Title: 5Z-Dodecenoic acid

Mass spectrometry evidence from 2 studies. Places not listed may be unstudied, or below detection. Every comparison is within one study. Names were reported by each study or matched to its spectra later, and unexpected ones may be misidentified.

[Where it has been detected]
• blood serum (Homo sapiens)  1 study
• feces (Mus musculus)  1 study
• feces (Mus musculus with Limosilactobacillus reuteri)  1 study